# Proteins co-purifying with GFP-tagged ARGONAUTE1 from heat-stressed Arabidopsis thaliana seedlings

ARGONAUTE1 (AGO1) is the main effector of microRNA- and siRNA-guided silencing in Arabidopsis, and a short heat stress at 37°C sends it into cytoplasmic condensates that contain stress-granule and siRNA-body components. Seven-day-old seedlings expressing GFP-AGO1 from the native AGO1 promoter in the ago1-27 mutant background were heated for 1 h at 37°C. GFP-AGO1 was then pulled down with anti-GFP beads. The same pull-down from heat-stressed wild-type Col-0 seedlings, which carry no GFP, served as the background control.

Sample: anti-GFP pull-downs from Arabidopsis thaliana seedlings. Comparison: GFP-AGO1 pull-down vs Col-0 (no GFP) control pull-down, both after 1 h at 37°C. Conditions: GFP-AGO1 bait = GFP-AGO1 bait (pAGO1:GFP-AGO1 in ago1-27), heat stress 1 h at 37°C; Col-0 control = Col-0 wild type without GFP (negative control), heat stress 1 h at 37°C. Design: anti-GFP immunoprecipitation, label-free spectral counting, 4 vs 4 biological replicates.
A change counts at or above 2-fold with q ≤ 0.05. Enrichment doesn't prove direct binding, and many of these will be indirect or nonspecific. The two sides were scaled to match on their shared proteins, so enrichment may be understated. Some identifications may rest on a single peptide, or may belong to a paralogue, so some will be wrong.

Of 3147 proteins tested, 129 were enriched.

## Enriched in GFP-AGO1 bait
Gene name,Name,Fold change,Replicates agreeing
AGO1,Protein argonaute 1,1100x,4/4
EIF4B2,Eukaryotic translation initiation factor 4B2,36x,4/4
EIF4G,Eukaryotic translation initiation factor 4G,34x,4/4
HSP70-9,"Heat shock 70 kDa protein 9, mitochondrial",33x,4/4
AT1G24300,GYF domain-containing protein,28x,4/4
RH8,DEAD-box ATP-dependent RNA helicase 8,28x,4/4
RH53,"DEAD-box ATP-dependent RNA helicase 53, mitochondrial",27x,4/4
AT5G40490.1,RNA-binding (RRM/RBD/RNP motifs) f...,24x,4/4
TAF15B,Transcription initiation factor TFIID subunit 15b,23x,4/4
DCP5,Protein decapping 5,21x,4/4
At1g02080,transcription regulators,21x,4/4
AT5G43960.1,Nuclear transport factor 2 (NTF2) ...,20x,4/4
At3g62530,ARM repeat superfamily protein,18x,4/4
ECT2,YTH domain-containing protein ECT2,16x,4/4
At5g19370,"Rhodanese-like/PpiC domain-containing protein 12, chloroplastic",15x,4/4
RGGC,RGG repeats nuclear RNA binding protein C,15x,4/4
At2g31060,elongation factor family protein,15x,4/4
RPL35A,Large ribosomal subunit protein uL29z,14x,4/4
RGGA/RGGC,RGG repeats nuclear RNA binding protein A,13x,4/4
RH9,"DEAD-box ATP-dependent RNA helicase 9, mitochondrial",12x,4/4
CHLD,"Magnesium-chelatase subunit ChlD, chloroplastic",12x,4/4
CID7,Polyadenylate-binding protein-interacting protein 7,12x,4/4
MENB,"1,4-dihydroxy-2-naphthoyl-CoA synthase, peroxisomal",11x,4/4
VCS,Enhancer of mRNA-decapping protein 4,11x,4/4
At2g34040,Apoptosis inhibitory protein 5 (API5),11x,4/4
HSP90-6,"Heat shock protein 90-6, mitochondrial",11x,4/4
At2g25890,Oleosin family protein,11x,4/4
HSP70-10,"Heat shock 70 kDa protein 10, mitochondrial",11x,4/4
ERF1-2/ERF1-3,Eukaryotic peptide chain release factor subunit 1-2,10x,4/4
MPPbeta,"Probable mitochondrial-processing peptidase subunit beta, mitochondrial",9.9x,4/4
RZ1A,Glycine-rich RNA-binding protein RZ1A,9.8x,4/4
At5g52840,"Probable NADH dehydrogenase [ubiquinone] 1 alpha subcomplex subunit 5, mitochondrial",9.7x,4/4
SE,Serrate RNA effector molecule,9.6x,4/4
CP29A,"29 kDa ribonucleoprotein, chloroplastic",9.5x,4/4
MOS1,Protein MODIFIER OF SNC1 1,9.5x,4/4
At1g13190,RNA-binding (RRM/RBD/RNP motifs) f...,9.5x,4/4
AT2S1,2S seed storage protein 1,9.2x,4/4
RZ1C,Glycine-rich RNA-binding protein RZ1C,9.2x,4/4
RH52,DEAD-box ATP-dependent RNA helicase 52,9.1x,4/4
BRN1,RNA-binding protein BRN1,8.9x,4/4
EIF(ISO)4G1,Eukaryotic translation initiation factor isoform 4G-1,8.5x,4/4
At3g08740,elongation factor P (EF-P) family ...,8.5x,4/4
At2g33410,RNA-binding (RRM/RBD/RNP motifs) f...,8.3x,4/4
At5g11770,"NADH dehydrogenase [ubiquinone] iron-sulfur protein 7, mitochondrial",8.3x,4/4
CID11/CID12,Polyadenylate-binding protein-interacting protein 11,8.1x,4/4
RH50,DEAD-box ATP-dependent RNA helicase 50,8x,4/4
ABCF1,ABC transporter F family member 1,8x,4/4
EIF4E1,Eukaryotic translation initiation factor 4E-1,7.9x,4/4
RH11,DEAD-box ATP-dependent RNA helicase 11,7.7x,4/4
MORF1,"Multiple organellar RNA editing factor 1, mitochondrial",7.7x,4/4
NTF2,Nuclear transport factor 2,7.7x,4/4
MORF8,"Multiple organellar RNA editing factor 8, chloroplastic/mitochondrial",7.6x,4/4
RPS24B,Small ribosomal subunit protein eS24y,7.4x,4/4
At1g27090,glycine-rich protein,7.3x,4/4
RPS27A/RPS27B,Small ribosomal subunit protein eS27z,7.1x,4/4
At1g62080,UPF0540 protein At1g62080,7x,4/4
AT2S3,2S seed storage protein 3,6.8x,4/4
PAB4,Polyadenylate-binding protein 4,6.7x,4/4
RH40,DEAD-box ATP-dependent RNA helicase 40,6.6x,4/4
RGGB,RGG repeats nuclear RNA binding protein B,6.3x,4/4
RH30,DEAD-box ATP-dependent RNA helicase 30,6.2x,4/4
AGD7,ADP-ribosylation factor GTPase-activating protein AGD7,6x,4/4
EMB1467,"NADH dehydrogenase [ubiquinone] iron-sulfur protein 1, mitochondrial",5.9x,4/4
PORB,"Protochlorophyllide reductase B, chloroplastic",5.8x,4/4
RPL4D,Large ribosomal subunit protein uL4y,5.7x,4/4
EIN2,Ethylene-insensitive protein 2,5.6x,4/4
NRPB2,DNA-directed RNA polymerase II subunit 2,5.5x,4/4
PAB8,Polyadenylate-binding protein 8,5.3x,4/4
JAL4,Jacalin-related lectin 4,5.3x,4/4
RH37,DEAD-box ATP-dependent RNA helicase 37,5x,4/4
RPL32A,Large ribosomal subunit protein eL32z,4.8x,4/4
At2g05830,Methylthioribose-1-phosphate isomerase,4.8x,4/4
ABH1,Nuclear cap-binding protein subunit 1,4.3x,4/4
UBA2C,UBP1-associated protein 2C,4.3x,4/4
At1g02150,Pentatricopeptide repeat-containing protein At1g02150,4x,4/4
NAD9,NADH dehydrogenase [ubiquinone] iron-sulfur protein 3,3.8x,4/4
APF2,Aspartyl protease family protein 2,3.7x,4/4
PAB2,Polyadenylate-binding protein 2,3.7x,4/4
At1g76010,Alba DNA/RNA-binding protein,3.4x,4/4

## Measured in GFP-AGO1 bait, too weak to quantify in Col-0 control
Gene name,Protein,Replicates detected
PXG2,Peroxygenase 2,4/4
At3g50370,unknown protein,4/4
EXA1,Protein ESSENTIAL FOR POTEXVIRUS ACCUMULATION 1,4/4
At1g33680,KH domain-containing protein,4/4
GRP23,Pentatricopeptide repeat-containing protein At1g10270,4/4
XRN3,5'-3' exoribonuclease 3,4/4
PAT1,Protein PAT1 homolog,4/4
At1g27430,GYF domain-containing protein,4/4
AGO5,Protein argonaute 5,4/4
At1g52730,Transducin/WD40 repeat-like superf...,4/4
At3g25150,Nuclear transport factor 2 (NTF2) ...,4/4
UPF1,Regulator of nonsense transcripts 1 homolog,4/4
At4g01290,unknown protein,4/4
RH12,DEAD-box ATP-dependent RNA helicase 12,4/4
AT1G56050.1,GTP-binding protein-related,4/4
EIF4B1,Eukaryotic translation initiation factor 4B1,4/4
RH26,DEAD-box ATP-dependent RNA helicase 26,4/4
OL3,Oleosin 14.9 kDa,4/4
At3g15590,"Pentatricopeptide repeat-containing protein At3g15590, mitochondrial",4/4
At1g14710,hydroxyproline-rich glycoprotein f...,4/4
At1g18660,zinc finger (C3HC4-type RING finge...,4/4
PPR336,Small ribosomal subunit protein mS86 (rPPR1),4/4
LARP1A,La-related protein 1A,4/4
At5g39080,HXXXD-type acyl-transferase family...,4/4
At4g26650,RNA-binding (RRM/RBD/RNP motifs) f...,4/4
At3g04760,"Pentatricopeptide repeat-containing protein At3g04760, chloroplastic",4/4
At4g15545,Uncharacterized protein At4g15545,4/4
NUP1,Nuclear pore complex protein NUP1,4/4
TOR1,Microtubule-associated protein TORTIFOLIA1,4/4
UBP13/UBP12,Ubiquitin C-terminal hydrolase 13,4/4
SCD1,DENN domain and WD repeat-containing protein SCD1,4/4
LARP1C,La-related protein 1C,4/4
FLK,Flowering locus K homology domain,4/4
ML1,Protein MEI2-like 1,4/4
RBP47B,Polyadenylate-binding protein RBP47B,4/4
At3g62730,unknown protein,4/4
AT1G29350,Kinase-related protein of unknown ...,4/4
RPL24B,Large ribosomal subunit protein eL24y,4/4
At4g12640,RNA recognition motif (RRM)-contai...,4/4
At2g02160,Zinc finger CCCH domain-containing protein 17,4/4
RBP47C/RBP47C',Polyadenylate-binding protein RBP47C,4/4
DRG1/DRG2,Developmentally-regulated G-protein 1,4/4
KIN14A,Kinesin-like protein KIN-14A,4/4
NCBP,Eukaryotic translation initiation factor NCBP,4/4
At1g80270,"Pentatricopeptide repeat-containing protein At1g80270, mitochondrial",4/4
NSP5,Thiohydroximate-O-sulfate sulfur/sulfate-lyase (nitrile-forming) NSP5,4/4
CSP4,Cold shock domain-containing protein 4,4/4
EMB1796,"Pentatricopeptide repeat-containing protein At3g49240, mitochondrial",4/4
LTP8,Non-specific lipid-transfer protein 8,4/4
At4g32605,Mitochondrial glycoprotein family ...,4/4

Many of the co-purifying proteins are known cytoplasmic RNA-granule components: translation initiation factors eIF4G and eIF4B2, the DEAD-box helicase RH8, RGG-repeat RNA-binding proteins, the m6A reader ECT2 and the PAB-interacting protein CID7, along with the decay factors DCP5, PAT1 and UPF1 and another Argonaute, AGO5. The seed oil-body protein peroxygenase 2 is also detected, and it may reflect co-sedimenting oil bodies rather than a direct partner. Some organellar proteins such as mitochondrial HSP70-9 and chloroplast CHLD likewise appear and should be treated with caution.